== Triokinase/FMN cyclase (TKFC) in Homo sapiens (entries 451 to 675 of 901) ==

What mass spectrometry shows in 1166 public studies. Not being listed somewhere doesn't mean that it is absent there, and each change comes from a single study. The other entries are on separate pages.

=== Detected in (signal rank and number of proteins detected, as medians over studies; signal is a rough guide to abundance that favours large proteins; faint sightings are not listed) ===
CFPAC-1 cells: rank 1300 of 2200 (2 studies, 1200 to 1500)
cardiac endothelial cells: rank 2600 of 8400 (1 study)
uterine fluid: rank 1400 of 2400 (1 study)
cerebral cortex: rank 2100 of 5500 (4 studies, 1500 to 2300)
MIA PaCa-2 cells: rank 2200 of 6100 (7 studies, 1500 to 3200)
H460 cells: rank 2300 of 6500 (1 study)
cancer-associated fibroblasts: rank 2400 of 6700 (2 studies, 2300 to 2400)
ERα-CALUX cells: rank 2000 of 4700 (1 study)
iPSC-derived astrocytes (Homo sapiens with JC polyomavirus): rank 2500 of 7600 (1 study)
RPE1 cells: rank 2000 of 4600 (3 studies, 330 to 3100)
OCI-AML5 cells: rank 2200 of 5900 (1 study)
U937 cells: rank 2300 of 6400 (3 studies, 1800 to 2700)
PL45 cells: rank 1400 of 2500 (1 study)
DKFZ-BT40 cells: rank 2200 of 5600 (1 study)
SK-N-SH cells: rank 1700 of 3300 (1 study)
Panc-1 cells: rank 2400 of 6600 (5 studies, 1000 to 2800)
mesenchymal stem cells: rank 2300 of 6300 (3 studies, 2200 to 3600)
liver endothelial cells: rank 2700 of 8400 (1 study)
pericytes (Homo sapiens with Human immunodeficiency virus 1 with Severe acute respiratory syndrome coronavirus 2): rank 2400 of 6500 (1 study)
H1975 cells: rank 1600 of 3000 (1 study)
pericytes (Homo sapiens with Severe acute respiratory syndrome coronavirus 2): rank 2400 of 6500 (1 study)
temporal lobe: rank 1800 of 3800 (1 study)
KM12 cells: rank 2200 of 5500 (2 studies, 1500 to 2800)
mature monocyte-derived dendritic cells (Homo sapiens with human herpesvirus 1): rank 1800 of 3800 (1 study)
HEK293 Flp-In cells: rank 2700 of 8400 (1 study)
fibroblasts (Homo sapiens with Human betaherpesvirus 5): rank 2400 of 6900 (1 study)
thoracic aorta: rank 2400 of 6800 (1 study)
fibroblasts: rank 2500 of 7000 (2 studies, 1900 to 3100)
trigeminal ganglion: rank 1400 of 2300 (1 study)
SK-OV-3 cells: rank 2000 of 4400 (4 studies, 900 to 3300)
pelvis: rank 2200 of 5400 (1 study)
BJ-5ta cells: rank 2400 of 6400 (1 study)
melanoma tumor: rank 1600 of 2700 (1 study)
H1792 cells: rank 1600 of 2900 (1 study)
BT-549 cells: rank 2500 of 7000 (3 studies, 1500 to 4700)
microglia: rank 2600 of 7200 (1 study)
293T cells (Homo sapiens with Severe acute respiratory syndrome coronavirus 2): rank 2600 of 7600 (1 study)
HEK293 cells: rank 2500 of 6700 (36 studies, middle half 2200 to 3400)
carotid atherosclerotic plaque: rank 2000 of 4400 (1 study)
foreskin fibroblasts: rank 2200 of 5100 (2 studies, 1900 to 2500)
Hep3B2.1-7 cells: rank 2500 of 6600 (1 study)
iPSC-derived neural cells: rank 2800 of 8300 (1 study)
Huh7 cells (Homo sapiens with Severe acute respiratory syndrome coronavirus 2): rank 2300 of 5900 (2 studies, 2100 to 2600)
92-1 cells: rank 1700 of 2900 (1 study)
LUHMES cells: rank 2100 of 4700 (2 studies, 1800 to 2400)
HEK293T cells: rank 2300 of 5600 (38 studies, middle half 1600 to 2900)
monocyte-derived macrophages: rank 2000 of 4300 (7 studies, 1000 to 2600)
hTERT RPE-1 cells: rank 2700 of 7800 (2 studies)
H1299 cells: rank 2600 of 7300 (3 studies, 2500 to 3100)
THP-1 macrophages: rank 2100 of 4800 (6 studies, 1300 to 2700)
1321N1 cells: rank 3200 of 11000 (1 study)
HPB-ALL cells: rank 1800 of 3200 (1 study)
A549-ACE2 cells (Homo sapiens with Severe acute respiratory syndrome-related coronavirus): rank 2300 of 5700 (1 study)
brain endothelial cells: rank 2900 of 8500 (1 study)
293T cells: rank 2700 of 7600 (1 study)
osteoblasts: rank 2600 of 7100 (1 study)
skull: rank 2000 of 4200 (2 studies, 2000 to 2100)
MEG-01 cells: rank 2700 of 7300 (2 studies, 2400 to 2900)
THP-1 cells: rank 2400 of 6000 (10 studies, middle half 1800 to 2600)
SK-N-SH cells (Homo sapiens with Japanese encephalitis virus): rank 1800 of 3200 (1 study)
SK-N-SH cells (Homo sapiens with West Nile virus): rank 1800 of 3200 (1 study)
HaCaT cells (Homo sapiens with Human alphaherpesvirus 1): rank 2400 of 5800 (1 study)
blood outgrowth endothelial cells: rank 2900 of 8300 (1 study)
PANC-1 and stellate cell co-culture: rank 1500 of 2200 (1 study)
CD8+ T cell clones: rank 1700 of 2800 (1 study)
Huh7 cells (Homo sapiens with MERS coronavirus): rank 2600 of 6900 (1 study)
HFF-1 cells: rank 2300 of 5400 (3 studies, 2200 to 3000)
SUP-T1 cells: rank 1600 of 2700 (2 studies, 1500 to 1800)
HFFF-TERT fibroblasts: rank 2600 of 6900 (2 studies, 2000 to 3200)
A375R cells: rank 2400 of 5600 (1 study)
left ventricle: rank 2300 of 5000 (5 studies, 1300 to 2700)
temporal cortex: rank 2300 of 5300 (1 study)
parietal cortex: rank 1900 of 3700 (1 study)
CD4+ CAR-T cells: rank 2300 of 5100 (1 study)
GSC456 glioblastoma stem cells: rank 2700 of 7000 (1 study)
dermal microvascular endothelial cells: rank 2600 of 6700 (2 studies, 2500 to 2700)
WM239A cells: rank 2700 of 7200 (1 study)
NCI-H1975 cells: rank 2400 of 5500 (2 studies, 1300 to 3400)
skin: rank 1900 of 3600 (8 studies, middle half 1100 to 2200)
granulosa cells: rank 2200 of 4600 (3 studies, 1300 to 2700)
3D bone model: rank 1900 of 3300 (1 study)
skeletal muscle myotubes: rank 1900 of 3400 (2 studies, 1500 to 2300)
olfactory mucosa: rank 1900 of 3300 (1 study)
LPS141 cells: rank 2700 of 6600 (1 study)
sonicate fluid: rank 1700 of 2700 (1 study)
KBM-7 cells: rank 2800 of 7500 (1 study)
IGROV1 cells: rank 2400 of 5200 (1 study)
keratinocytes: rank 2100 of 4100 (4 studies, 1600 to 2300)
SK-MEL-147 cells: rank 3000 of 8000 (1 study)
myocardium: rank 2600 of 6000 (1 study)
SK-N-SH cells (Homo sapiens with Severe acute respiratory syndrome coronavirus 2): rank 2300 of 4600 (1 study)
macrophages: rank 2000 of 3600 (2 studies, 1700 to 2300)
prostate tumor orthograft (Homo sapiens with Mus musculus): rank 1800 of 3000 (1 study)
neural stem cell spheroids: rank 1700 of 2600 (1 study)
UM-UC-3 cells: rank 2100 of 4100 (2 studies, 1700 to 2600)
hepatocyte-like cells: rank 1900 of 3300 (1 study)
QBI-293 cells: rank 2800 of 7000 (1 study)
double-positive cells: rank 2500 of 5800 (1 study)
HFFF-TERT fibroblasts (Homo sapiens with Vaccinia virus): rank 2800 of 6900 (2 studies, 2200 to 3400)
iPS cells: rank 2100 of 3800 (4 studies, 1500 to 3100)
patient-derived glioblastoma cells: rank 2100 of 4100 (1 study)
MM6 cells: rank 2600 of 5900 (1 study)
HPNE cells: rank 2400 of 4900 (1 study)
HUVEC: rank 2900 of 7500 (4 studies, 2300 to 3200)
myotubes: rank 2300 of 4800 (1 study)
substantia nigra: rank 2400 of 5000 (2 studies, 1900 to 3000)
KGN cells: rank 2300 of 4600 (2 studies, 2200 to 2400)
acute myeloid leukemia cells: rank 2200 of 4300 (1 study)
OE19 cells: rank 1900 of 3200 (1 study)
bronchial epithelial cells: rank 2300 of 4600 (2 studies, 1300 to 3400)
T cells: rank 2200 of 4200 (6 studies, 1000 to 2900)
neurons: rank 2600 of 5800 (1 study)
OV81.2 cells: rank 2900 of 7200 (1 study)
vertebra bone marrow: rank 2500 of 5400 (1 study)
A549 cells (Homo sapiens with Human adenovirus C serotype 5): rank 2600 of 5600 (1 study)
HSB-2 cells: rank 2000 of 3300 (1 study)
brown adipocytes: rank 1900 of 3100 (1 study)
iPSC-derived dopaminergic neurons: rank 3200 of 8800 (1 study)
HCT-15 cells: rank 2700 of 5900 (2 studies, 1600 to 3700)
PLB-985 cells: rank 2700 of 5900 (1 study)
pluripotent stem cell-derived neurons: rank 2200 of 4100 (1 study)
esophageal epithelium: rank 1700 of 2500 (1 study)
SUM159PT cells: rank 2600 of 5600 (5 studies, 820 to 4100)
aortic valve: rank 2200 of 3800 (1 study)
aortic endothelial cells: rank 3300 of 8600 (1 study)
HT-1080 cells: rank 2500 of 5000 (5 studies, 2100 to 2600)
dermal lymphatic endothelial cells: rank 2400 of 4600 (1 study)
circulating osteoprogenitor cells: rank 1900 of 2900 (1 study)
HBEC3-KT cells: rank 2400 of 4600 (1 study)
activated CD4+ T cells: rank 2100 of 3400 (1 study)
2102Ep cells: rank 2000 of 3200 (1 study)
blastocyst: rank 2700 of 5800 (1 study)
occipital cortex: rank 2200 of 3800 (1 study)
SNU-423 cells: rank 2900 of 6600 (1 study)
HL-60 cells: rank 2700 of 5500 (4 studies, 1800 to 3000)
Huh-7 Lunet cells: rank 1900 of 2700 (1 study)
spleen: rank 2100 of 3200 (1 study)
MEL202 R625G-DEG cells: rank 3200 of 7900 (1 study)
U1 cells (Homo sapiens with Human immunodeficiency virus 1): rank 2900 of 6400 (1 study)
A2780 cells: rank 3200 of 7600 (2 studies, 3100 to 3200)
brain microvascular endothelial cells: rank 2700 of 5300 (3 studies, 2100 to 4900)
brain organoids (Homo sapiens with Oropouche virus): rank 2700 of 5200 (1 study)
aortic smooth muscle cells: rank 2700 of 5300 (1 study)
head and neck squamous cell carcinoma tumor: rank 3500 of 9200 (1 study)
SU.86.86 cells: rank 3300 of 7900 (1 study)
bone marrow mesenchymal stem cells: rank 2800 of 5500 (2 studies, 2700 to 2800)
middle temporal gyrus: rank 2100 of 3200 (1 study)
cholangiocytes: rank 3200 of 7500 (1 study)
iPSC-derived astrocytes: rank 3100 of 6800 (4 studies, 2400 to 4500)
fibroblasts (Homo sapiens with Murine respirovirus): rank 3200 of 7300 (1 study)
diffuse intrinsic pontine glioma cells: rank 2200 of 3300 (1 study)
SK-N-BE(2) cells (Homo sapiens with Human alphaherpesvirus 3): rank 2800 of 5600 (1 study)
MOLT-16 cells: rank 2200 of 3400 (1 study)
myoblasts (Homo sapiens with Zika virus): rank 2200 of 3300 (1 study)
OVCAR-8 cells: rank 3000 of 6300 (2 studies, 2300 to 3700)
KM12L4a cells: rank 2900 of 5600 (1 study)
soleus muscle: rank 2600 of 4700 (2 studies, 1500 to 3700)
urothelial tumoroids: rank 2300 of 3800 (1 study)
liver sinusoidal endothelial cells: rank 3200 of 6800 (1 study)
JeKo-1 cells: rank 2900 of 5500 (1 study)
N/TERT keratinocytes: rank 2600 of 4700 (1 study)
U251 cells: rank 3200 of 6600 (2 studies, 2400 to 3900)
RCC4 cells: rank 3100 of 6300 (1 study)
KYSE-270 cells: rank 3500 of 8300 (1 study)
sensorimotor cortex: rank 2200 of 3200 (1 study)
SK-MEL-28 cells: rank 4100 of 11000 (1 study)
SeAx cells: rank 2300 of 3500 (1 study)
HMC3 cells: rank 3500 of 8200 (1 study)
hippocampal graft (Homo sapiens with Mus musculus): rank 3400 of 7600 (1 study)
KG-1 cells: rank 3000 of 6000 (1 study)
pheochromocytoma cells: rank 2400 of 3600 (1 study)
neuroblastoma cells: rank 2400 of 3800 (1 study)
PL-21 cells: rank 3000 of 5700 (1 study)
myoblasts: rank 2300 of 3400 (1 study)
1BR3-hTERT cells: rank 3400 of 7400 (1 study)
dermal fibroblasts: rank 3000 of 5800 (6 studies, 1800 to 4300)
OKF6/TERT1 cells: rank 2600 of 4100 (1 study)
CaOV3 cells: rank 2800 of 5000 (1 study)
OVCAR-3 cells: rank 3700 of 8700 (2 studies, 2500 to 4900)
Burkitt lymphoma tumor: rank 2800 of 4900 (1 study)
NBL-S cells: rank 2500 of 3900 (1 study)
ACHN cells: rank 2300 of 3400 (1 study)
A431 cells: rank 3600 of 7900 (3 studies, 1500 to 4700)
iPSC-derived midbrain dopaminergic neurons: rank 3300 of 6800 (2 studies, 2400 to 4200)
ChiPS4 cells: rank 2500 of 3900 (1 study)
glioma stem cells: rank 3700 of 8500 (2 studies, 2800 to 4600)
SNU-387 cells: rank 3200 of 6300 (2 studies, 3000 to 3400)
skin fibroblasts: rank 2600 of 4100 (7 studies, 1600 to 4400)
DKFZ-BT66 cells: rank 3100 of 5700 (1 study)
MDA-MB-231 cells: rank 3100 of 5900 (15 studies, middle half 2300 to 4100)
urothelial tumor cells: rank 2500 of 3700 (1 study)
coronary artery endothelial cells: rank 2800 of 4800 (2 studies, 2800 to 2900)
HFFF2 cells: rank 3400 of 6700 (1 study)
heart: rank 2700 of 4200 (1 study)
valve interstitial cells: rank 3600 of 7600 (1 study)
colorectal adenoma: rank 3000 of 5200 (2 studies, 2700 to 3300)
lung microvascular endothelial cells: rank 2900 of 4600 (1 study)
MUTZ-3 cells: rank 2700 of 4200 (1 study)
right atrial appendage: rank 2700 of 3900 (1 study)
OVSAHO cells: rank 3000 of 5000 (1 study)
transplanted colon organoids: rank 2900 of 4700 (1 study)
SK-MEL-2 cells: rank 3500 of 6600 (1 study)
T-REx-293 cells: rank 3600 of 7100 (2 studies, 3600 to 3700)
UT-7 cells: rank 3300 of 5900 (1 study)
MNT-1 cells: rank 3400 of 5800 (2 studies, 2400 to 4300)
KURAMOCHI cells: rank 3200 of 5100 (1 study)
interventricular septum: rank 3300 of 5400 (1 study)
LX-2 cells: rank 3900 of 7300 (2 studies, 3400 to 4300)
HFF-1 cells (Homo sapiens with Human betaherpesvirus 5): rank 3200 of 5100 (1 study)
iPSC-derived endothelial cells: rank 3700 of 6700 (1 study)
pluripotent stem cells: rank 3400 of 5600 (1 study)
HLE-B3 cells: rank 3100 of 4600 (1 study)
Huh7 xenograft tumor (Homo sapiens with Mus musculus): rank 3100 of 4400 (1 study)
bronchial epithelial cells (Homo sapiens with Severe acute respiratory syndrome-related coronavirus): rank 3400 of 5400 (1 study)
iPSC-derived cardioids: rank 3200 of 4600 (1 study)
BLM cells: rank 4200 of 7700 (1 study)
THP-1 cells (Homo sapiens with Semliki Forest virus): rank 3300 of 4900 (1 study)
CD8+ CAR-T cells: rank 3800 of 6400 (1 study)
hepatic stellate cells: rank 3800 of 6400 (1 study)
luminal progenitor cells: rank 3700 of 5800 (1 study)
LM2 cells: rank 4200 of 7400 (1 study)
umbilical vein endothelial cells: rank 3900 of 6200 (2 studies, 3600 to 4200)
BE(2)-C cells: rank 4300 of 7400 (1 study)
HFFF2 cells (Homo sapiens with Human betaherpesvirus 5): rank 4100 of 6800 (1 study)
astrocytes (Homo sapiens with Severe acute respiratory syndrome coronavirus 2): rank 3700 of 5600 (1 study)